== hfq, RNA-binding protein Hfq, Pseudomonas aeruginosa ==

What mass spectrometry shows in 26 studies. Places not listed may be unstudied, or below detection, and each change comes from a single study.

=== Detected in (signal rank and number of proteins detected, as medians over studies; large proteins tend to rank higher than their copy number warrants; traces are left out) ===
intracellular in epithelial cells (Pseudomonas aeruginosa with Homo sapiens) — #130 of 4200 (1 study)
cultured cells (Pseudomonas aeruginosa with Pseudomonas phage WCHPA-P1) — #420 of 3400 (1 study)
cultured cells — #490 of 2700 (17 studies, middle half 250 to 790)
pellicle biofilm — #480 of 1800 (1 study)
cultured cells (Pseudomonas aeruginosa with Pseudomonas phage phiKZ) — #880 of 3000 (2 studies, 630 to 1100)

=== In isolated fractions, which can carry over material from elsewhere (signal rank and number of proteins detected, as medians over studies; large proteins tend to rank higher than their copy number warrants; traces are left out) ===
cultured cells, extracellular vesicles — #120 of 1500 (2 studies, 91 to 140)
cultured cells, soluble fraction — #260 of 2200 (1 study)
cultured cells, membranes — #630 of 3600 (1 study)

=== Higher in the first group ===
oxaborole-resistant mutant 5 vs wild type — Pseudomonas aeruginosa cultured in LB medium to early stationary phase — 4.5x (n=4)
oxaborole-resistant mutant 7 vs wild type — Pseudomonas aeruginosa cultured in LB medium to early stationary phase — 4.9x (n=4)
oxaborole-resistant mutant 10 vs wild type — Pseudomonas aeruginosa cultured in LB medium to early stationary phase — 5.7x (n=4)
oxaborole-resistant mutant 11 vs wild type — Pseudomonas aeruginosa cultured in LB medium to early stationary phase — 4.3x (n=4)
10 µM D3 vs DMSO — Pseudomonas aeruginosa PAO1 cells — 2.4x (n=4)

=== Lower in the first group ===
nutrient-replete growth vs 48 h nitrogen starvation — Pseudomonas aeruginosa UCBPP-PA14 cells in MOPS minimal medium — 1.8x (n=4)
3 h vs 1 h of growth — Pseudomonas aeruginosa PA14 liquid cultures — 3.5x (n=4)
6 h vs 1 h of growth — Pseudomonas aeruginosa PA14 liquid cultures — 3.8x (n=4)
10 h vs 1 h of growth — Pseudomonas aeruginosa PA14 liquid cultures — 3.9x (n=4)

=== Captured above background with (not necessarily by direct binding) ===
DXPS-ABP 1 adduct pull-down vs biotin control — pull-downs from Pseudomonas aeruginosa PAO1 lysate with immobilized DXPS-ABP 1 adducts — 4x (n=3, technical repeats)